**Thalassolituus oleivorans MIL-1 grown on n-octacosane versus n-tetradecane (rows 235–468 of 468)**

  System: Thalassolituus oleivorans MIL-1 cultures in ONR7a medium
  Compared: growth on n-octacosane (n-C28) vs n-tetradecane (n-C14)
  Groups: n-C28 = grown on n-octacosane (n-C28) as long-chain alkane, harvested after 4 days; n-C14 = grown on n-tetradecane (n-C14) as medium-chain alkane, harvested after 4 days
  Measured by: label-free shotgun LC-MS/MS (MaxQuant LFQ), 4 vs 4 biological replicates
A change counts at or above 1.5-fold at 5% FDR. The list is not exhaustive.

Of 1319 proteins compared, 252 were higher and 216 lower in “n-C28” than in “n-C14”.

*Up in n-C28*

| symbol | protein name | fold change | same direction in |
| --- | --- | --- | --- |
| TOL_0718 | Inner membrane protein yqiK | 2.1× | 4/4 |
| oadG | Probable oxaloacetate decarboxylase gamma chain | 2.1× | 4/4 |
| TOL_0524 | Medium-chain-fatty-acid--CoA ligase | 2.1× | 4/4 |
| TOL_2112 | Bifunctional KHG/KDPG aldolase | 2.1× | 4/4 |
| TOL_0271 | Response regulatory domain-containing protein | 2.1× | 4/4 |
| TOL_1142 | Photosynthesis system II assembly factor Ycf48/Hcf136-like domain-containing protein | 2.1× | 4/4 |
| TOL_0071 | Uncharacterized protein | 2.1× | 4/4 |
| TOL_0686 | CheY-like receiver protein | 2× | 4/4 |
| TOL_0022 | Lipoprotein | 2× | 4/4 |
| rplJ | 50S ribosomal protein L10 | 2× | 4/4 |
| TOL_2114 | 6-phosphogluconolactonase | 2× | 4/4 |
| TOL_0993 | Ferroxidase | 2× | 4/4 |
| TOL_0369 | DotU | 2× | 4/4 |
| rpmD | 50S ribosomal protein L30 | 2× | 4/4 |
| TOL_1519 | PrpE protein | 2× | 4/4 |
| atpF | ATP synthase subunit b | 2× | 4/4 |
| TOL_2511 | CheY-like receiver protein | 2× | 4/4 |
| nqrD | Na(+)-translocating NADH-quinone reductase subunit D | 2× | 4/4 |
| TOL_0622 | Uncharacterized protein | 2× | 4/4 |
| rpmA | 50S ribosomal protein L27 | 2× | 4/4 |
| TOL_3305 | Alcohol dehydrogenase GroES-like domain family | 2× | 4/4 |
| TOL_1604 | Biopolymer transport protein | 1.9× | 4/4 |
| TOL_2772 | Iron-dependent alcohol dehydrogenase | 1.9× | 4/4 |
| greA | Transcription elongation factor GreA | 1.9× | 4/4 |
| TOL_0401 | Ubiquinol-cytochrome c reductase iron-sulfur subunit | 1.9× | 4/4 |
| rplP | 50S ribosomal protein L16 | 1.9× | 4/4 |
| TOL_1100 | Signal transduction protein | 1.9× | 4/4 |
| TOL_3196 | Lipoprotein | 1.9× | 4/4 |
| TOL_0290 | SAM-dependent methyltransferase | 1.9× | 2/2 |
| TOL_2437 | OmpH family outer membrane protein | 1.9× | 4/4 |
| dctQM5 | TRAP dicarboxylate transporter, inner membrane subunit QM | 1.9× | 4/4 |
| rplI | 50S ribosomal protein L9 | 1.9× | 4/4 |
| TOL_0048 | Strictosidine synthase conserved region domain-containing protein | 1.9× | 3/3 |
| TOL_3274 | Aldehyde dehydrogenase | 1.9× | 4/4 |
| TOL_1561 | Aldehyde dehydrogenase | 1.9× | 4/4 |
| TOL_0692 | Pilin | 1.8× | 4/4 |
| TOL_0717 | Fatty oxidation complex, alpha subunit | 1.8× | 4/4 |
| TOL_1880 | MotA/TolQ/ExbB proton channel family protein | 1.8× | 4/4 |
| TOL_3140 | Metal-dependent hydrolase | 1.8× | 4/4 |
| TOL_0953 | Ancillary SecYEG translocon subunit | 1.8× | 4/4 |
| rpsO | 30S ribosomal protein S15 | 1.8× | 4/4 |
| TOL_1504 | HTH OST-type domain-containing protein | 1.8× | 4/4 |
| TOL_3052 | Phosphate ABC transporter substrate-binding protein | 1.8× | 4/4 |
| TOL_0664 | Uncharacterized protein | 1.8× | 4/4 |
| TOL_3051 | Porin domain-containing protein | 1.8× | 4/4 |
| TOL_1379 | Hypothetical membrane protein | 1.8× | 4/4 |
| TOL_3609 | 2-octaprenyl-6-methoxyphenol hydroxylase | 1.8× | 4/4 |
| TOL_1493 | Succinate dehydrogenase, iron-sulfur protein | 1.8× | 4/4 |
| TOL_0442 | AB hydrolase-1 domain-containing protein | 1.8× | 4/4 |
| TOL_1412 | NADH:flavin oxidoreductase, Old Yellow Enzyme family protein | 1.8× | 4/4 |
| TOL_0589 | Lipoprotein LPP20-like domain-containing protein | 1.8× | 4/4 |
| TOL_2904 | Uncharacterized protein | 1.8× | 4/4 |
| rpsK | 30S ribosomal protein S11 | 1.8× | 4/4 |
| rpsF | 30S ribosomal protein S6 | 1.8× | 4/4 |
| TOL_3232 | VWFA domain-containing protein | 1.8× | 4/4 |
| TOL_0488 | Uncharacterized protein | 1.8× | 4/4 |
| TOL_2591 | Flagellar hook protein FlgE | 1.8× | 4/4 |
| rplW | 50S ribosomal protein L23 | 1.7× | 4/4 |
| TOL_0366 | FHA domain-containing protein | 1.7× | 4/4 |
| TOL_0379 | Type VI secretion ATPase, ClpV1 family | 1.7× | 4/4 |
| rplK | 50S ribosomal protein L11 | 1.7× | 4/4 |
| TOL_0775 | Peroxiredoxin | 1.7× | 4/4 |
| rpmG | 50S ribosomal protein L33 | 1.7× | 4/4 |
| TOL_2486 | Probable two-component sensor | 1.7× | 4/4 |
| rplO | 50S ribosomal protein L15 | 1.7× | 4/4 |
| TOL_1047 | Response regulatory domain-containing protein | 1.7× | 4/4 |
| TOL_1908 | Methyl-accepting transducer domain-containing protein | 1.7× | 4/4 |
| TOL_3306 | Uncharacterized protein | 1.7× | 4/4 |
| TOL_1466 | Alanine dehydrogenase | 1.7× | 4/4 |
| DosP | Multifuntional c-di-GMP phosphodiesterase,heme-regulated oxygen sensor and signal transduction membrane protein | 1.7× | 3/3 |
| rplU | 50S ribosomal protein L21 | 1.7× | 4/4 |
| TOL_2036 | HAMP domain-containing protein | 1.7× | 4/4 |
| TOL_1143 | Predicted exporters of the RND superfamily protein | 1.7× | 4/4 |
| TOL_0623 | Flagellar motor switch protein FliG | 1.7× | 4/4 |
| infC | Translation initiation factor IF-3 | 1.7× | 4/4 |
| atpH | ATP synthase subunit delta | 1.7× | 4/4 |
| rpmF | 50S ribosomal protein L32 | 1.7× | 4/4 |
| rplT | 50S ribosomal protein L20 | 1.7× | 4/4 |
| TOL_0928 | TRAM domain-containing protein | 1.7× | 4/4 |
| TOL_0391 | Protein serine/threonine phosphatase | 1.7× | 4/4 |
| TOL_3219 | Flagellar motor protein | 1.7× | 4/4 |
| clpP | ATP-dependent Clp protease proteolytic subunit | 1.7× | 4/4 |
| cspA2 | Cold-inducible RNA chaperone and anti-terminator | 1.7× | 4/4 |
| TOL_0403 | Cytochrome c1 | 1.6× | 4/4 |
| TOL_1606 | Biopolymer transport protein | 1.6× | 4/4 |
| rpsP | 30S ribosomal protein S16 | 1.6× | 4/4 |
| cspA1 | Cold-inducible RNA chaperone and anti-terminator | 1.6× | 4/4 |
| TOL_0631 | Uncharacterized protein | 1.6× | 3/3 |
| rpsE | 30S ribosomal protein S5 | 1.6× | 4/4 |
| nqrB | Na(+)-translocating NADH-quinone reductase subunit B | 1.6× | 4/4 |
| nqrC | Na(+)-translocating NADH-quinone reductase subunit C | 1.6× | 4/4 |
| rplQ | 50S ribosomal protein L17 | 1.6× | 4/4 |
| rplR | 50S ribosomal protein L18 | 1.6× | 4/4 |
| TOL_0557 | Heavy metal response regulator | 1.6× | 4/4 |
| rplE | 50S ribosomal protein L5 | 1.6× | 4/4 |
| rplX | 50S ribosomal protein L24 | 1.6× | 4/4 |
| rpsJ | 30S ribosomal protein S10 | 1.6× | 4/4 |
| TOL_0164 | HupA gene product | 1.6× | 4/4 |
| TOL_2155 | Acyl-CoA dehydrogenase, C-terminal domain protein | 1.6× | 4/4 |
| uspA | Universal stress global response regulator | 1.6× | 4/4 |
| TOL_1618 | CysB gene product | 1.6× | 4/4 |
| purE | N5-carboxyaminoimidazole ribonucleotide mutase | 1.6× | 4/4 |
| TOL_1974 | Histone family protein DNA-binding protein | 1.6× | 4/4 |
| rne | Ribonuclease E | 1.6× | 4/4 |
| rplN | 50S ribosomal protein L14 | 1.6× | 4/4 |
| TOL_0181 | Uncharacterized protein | 1.6× | 3/3 |
| TOL_3214 | Response regulator | 1.6× | 4/4 |
| TOL_1354 | Lipoprotein | 1.6× | 3/3 |
| TOL_1349 | Hypoxanthine-guanine phosphoribosyltransferase | 1.6× | 4/4 |
| TOL_1848 | Peptidylprolyl isomerase | 1.6× | 4/4 |
| TOL_2619 | Uncharacterized protein | 1.6× | 4/4 |
| frr | Ribosome-recycling factor | 1.6× | 4/4 |
| TOL_1241 | Acetyl-CoA acetyltransferase | 1.6× | 4/4 |
| TOL_2905 | GGDEF domain-containing protein | 1.6× | 4/4 |
| rpsH | 30S ribosomal protein S8 | 1.6× | 4/4 |
| zwf | Glucose-6-phosphate 1-dehydrogenase | 1.6× | 4/4 |
| TOL_1249 | Methyladenine glycosylase | 1.6× | 3/3 |
| TOL_0690 | Type II secretory pathway, component PulF | 1.5× | 4/4 |
| TOL_2469 | Integral membrane sensor signal transduction histidine kinase | 1.5× | 4/4 |
| TOL_2690 | Oxaloacetate decarboxylase | 1.5× | 4/4 |
| ppa | Inorganic pyrophosphatase | 1.5× | 4/4 |
| metK | S-adenosylmethionine synthase | 1.5× | 4/4 |
| TOL_0526 | Enoyl-CoA hydratase/isomerase | 1.5× | 4/4 |
| TOL_0119 | Peptidoglycan-binding LysM | 1.5× | 4/4 |
| nusB | N utilization substance protein B homolog | 1.5× | 4/4 |
| TOL_0943 | Extragenic suppressor protein SuhB | 1.5× | 4/4 |
| rpsG | 30S ribosomal protein S7 | 1.5× | 4/4 |
| TOL_3672 | HemY N-terminal domain-containing protein | 1.5× | 4/4 |
| TOL_1850 | Nucleoid protein HU subunit beta | 1.5× | 4/4 |
| TOL_2500 | Flagellar protein | 1.5× | 4/4 |
| TOL_3552 | Salt-induced outer membrane protein | 1.5× | 4/4 |
| rplV | 50S ribosomal protein L22 | 1.5× | 4/4 |
| TOL_2444 | Uridylate kinase | 1.5× | 4/4 |
| TOL_0512 | Methyl-accepting chemotaxis sensory transducer | 1.5× | 4/4 |
| rplD | 50S ribosomal protein L4 | 1.5× | 4/4 |

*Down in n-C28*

| symbol | name | fold change | same direction in |
| --- | --- | --- | --- |
| ligA | DNA ligase | 2× | 4/4 |
| TOL_0144 | ABC transporter phosphate binding periplasmic component | 2× | 4/4 |
| TOL_1396 | UPF0176 protein TOL_1396 | 2× | 3/3 |
| metE | 5-methyltetrahydropteroyltriglutamate--homocysteine methyltransferase | 2× | 4/4 |
| queF | NADPH-dependent 7-cyano-7-deazaguanine reductase | 2× | 2/2 |
| gshB | Glutathione synthetase | 1.9× | 4/4 |
| TOL_3500 | GmrSD restriction endonucleases N-terminal domain-containing protein | 1.9× | 4/4 |
| TOL_0302 | Putrescine-binding periplasmic protein | 1.9× | 4/4 |
| TOL_0758 | S1 motif domain-containing protein | 1.9× | 4/4 |
| TOL_0649 | Anthranilate synthase component I | 1.9× | 4/4 |
| truD | tRNA pseudouridine synthase D | 1.9× | 3/3 |
| TOL_3704 | Chromosome partitioning protein Spo0J | 1.9× | 4/4 |
| folE | GTP cyclohydrolase 1 | 1.9× | 4/4 |
| TOL_0821 | ATPase involved in DNA repair | 1.9× | 4/4 |
| TOL_1415 | Flagellar protein FliT | 1.9× | 4/4 |
| TOL_1786 | Uroporphyrin-III C-methyltransferase-like protein | 1.9× | 4/4 |
| TOL_1417 | Uncharacterized protein | 1.8× | 4/4 |
| der | GTPase Der | 1.8× | 4/4 |
| TOL_3000 | Probable two-component response regulator | 1.8× | 4/4 |
| TOL_2424 | Isocitrate lyase | 1.8× | 4/4 |
| lpxC | UDP-3-O-[3-hydroxymyristoyl] N-acetylglucosamine deacetylase | 1.8× | 4/4 |
| gpsA | Glycerol-3-phosphate dehydrogenase | 1.8× | 4/4 |
| TOL_2861 | Acetolactate synthase | 1.8× | 4/4 |
| trpC | Indole-3-glycerol phosphate synthase | 1.8× | 4/4 |
| ureC | Urease subunit alpha | 1.8× | 4/4 |
| TOL_1586 | Nucleoid-associated protein TOL_1586 | 1.8× | 4/4 |
| TOL_0169 | HDOD domain-containing protein | 1.8× | 4/4 |
| TOL_2656 | Peptidyl-prolyl cis-trans isomerase | 1.8× | 4/4 |
| TOL_1467 | Glutamine synthetase catalytic region | 1.8× | 4/4 |
| TOL_2471 | Ribonucleoside-diphosphate reductase | 1.8× | 4/4 |
| dctP1 | TRAP dicarboxylate transporter, periplasmic subunit P | 1.8× | 4/4 |
| TOL_2685 | Amidotransferase | 1.7× | 3/3 |
| ftsZ | Cell division protein FtsZ | 1.7× | 4/4 |
| dxr | 1-deoxy-D-xylulose 5-phosphate reductoisomerase | 1.7× | 4/4 |
| TOL_3544 | Acetyl-CoA acetyltransferase | 1.7× | 4/4 |
| rnc | Ribonuclease 3 | 1.7× | 3/3 |
| TOL_1163 | Abortive phage infection protein C-terminal domain-containing protein | 1.7× | 4/4 |
| TOL_1187 | VWFA domain-containing protein | 1.7× | 4/4 |
| TOL_1191 | MoxR-like ATPase | 1.7× | 4/4 |
| minC | Probable septum site-determining protein MinC | 1.7× | 4/4 |
| TOL_1188 | von Willebrand factor A | 1.7× | 4/4 |
| panC | Pantothenate synthetase | 1.7× | 4/4 |
| TOL_3159 | Putative FAD-dependent dehydrogenase | 1.7× | 4/4 |
| lepA | Elongation factor 4 | 1.7× | 4/4 |
| TOL_2151 | Thioesterase | 1.7× | 4/4 |
| TOL_0650 | Anthranilate synthase component II | 1.7× | 4/4 |
| TOL_2929 | Salt-induced outer membrane protein | 1.7× | 2/2 |
| TOL_0297 | Branched-chain-amino-acid aminotransferase | 1.7× | 4/4 |
| dnaK | Chaperone protein DnaK | 1.7× | 4/4 |
| TOL_2405 | Homoserine dehydrogenase | 1.7× | 4/4 |
| TOL_2696 | DNA recombination protein RmuC | 1.7× | 4/4 |
| TOL_3330 | Dynamin N-terminal domain-containing protein | 1.6× | 4/4 |
| TOL_2783 | UPF0061 protein TOL_2783 | 1.6× | 4/4 |
| TOL_0610 | Type II secretory pathway, component PulD | 1.6× | 4/4 |
| TOL_2295 | Short-chain dehydrogenase/reductase SDR | 1.6× | 4/4 |
| TOL_1190 | Uncharacterized conserved protein (Some members contain a von Willebrand factor type A (VWA) domain) | 1.6× | 4/4 |
| TOL_0175 | SpoT gene product | 1.6× | 4/4 |
| TOL_1265 | Inosine-5-monophosphate dehydrogenase | 1.6× | 4/4 |
| TOL_2152 | Periplasmic tail-specific protease | 1.6× | 4/4 |
| trpD | Anthranilate phosphoribosyltransferase | 1.6× | 4/4 |
| TOL_1421 | Aldehyde dehydrogenase | 1.6× | 4/4 |
| TOL_3235 | SPOR domain-containing protein | 1.6× | 4/4 |
| TOL_2286 | 3-phosphoshikimate 1-carboxyvinyltransferase | 1.6× | 4/4 |
| TOL_1420 | Hypothetical alcohol dehydrogenase | 1.6× | 4/4 |
| glmM | Phosphoglucosamine mutase | 1.6× | 4/4 |
| TOL_1051 | Cysteine synthase | 1.6× | 4/4 |
| TOL_1754 | Glutathione reductase | 1.6× | 4/4 |
| TOL_1612 | UPF0276 protein TOL_1612 | 1.6× | 2/2 |
| TOL_2521 | Transcriptional regulator FleQ | 1.6× | 4/4 |
| TOL_0283 | Uncharacterized protein | 1.6× | 4/4 |
| argA | Amino-acid acetyltransferase | 1.6× | 4/4 |
| TOL_1186 | DUF7939 domain-containing protein | 1.6× | 4/4 |
| gpmI | 2,3-bisphosphoglycerate-independent phosphoglycerate mutase | 1.6× | 4/4 |
| guaA | GMP synthase [glutamine-hydrolyzing] | 1.6× | 4/4 |
| argS | Arginine--tRNA ligase | 1.6× | 4/4 |
| TOL_0918 | Alginate biosynthesis negative regulator, serine protease AlgY | 1.5× | 4/4 |
| TOL_2939 | Site-determining protein | 1.5× | 4/4 |
| TOL_0101 | PrlC gene product | 1.5× | 4/4 |
| TOL_0816 | CBS domain protein | 1.5× | 4/4 |
| TOL_1980 | ATP-dependent carboxylate-amine ligase | 1.5× | 4/4 |
| leuB | 3-isopropylmalate dehydrogenase | 1.5× | 4/4 |
| hisS | Histidine--tRNA ligase | 1.5× | 4/4 |
| asd | Aspartate-semialdehyde dehydrogenase | 1.5× | 4/4 |
| msrA | Peptide methionine sulfoxide reductase MsrA | 1.5× | 4/4 |
| rhlB | ATP-dependent RNA helicase RhlB | 1.5× | 4/4 |
| TOL_1827 | Two-component response regulator | 1.5× | 4/4 |
| ruvB | Holliday junction ATP-dependent DNA helicase RuvB | 1.5× | 4/4 |
| glnS | Glutamine--tRNA ligase | 1.5× | 4/4 |
| TOL_2913 | Lytic murein transglycosylase B | 1.5× | 4/4 |
| TOL_0972 | Magnesium and cobalt efflux protein CorC | 1.5× | 4/4 |
| grpE | Protein GrpE | 1.5× | 4/4 |
| TOL_3015 | S-(hydroxymethyl)glutathione dehydrogenase | 1.5× | 4/4 |
| TOL_2563 | Arabinose 5-phosphate isomerase | 1.5× | 4/4 |
| dapA | 4-hydroxy-tetrahydrodipicolinate synthase | 1.5× | 4/4 |
| TOL_3109 | Ribonucleases G and E | 1.5× | 4/4 |
| TOL_2900 | DUF3549 domain-containing protein | 1.5× | 3/3 |
| TOL_1641 | Pseudouridine synthase | 1.5× | 4/4 |
| TOL_0264 | Dihydroorotase-like protein | 1.5× | 4/4 |
| nadK | NAD kinase | 1.5× | 4/4 |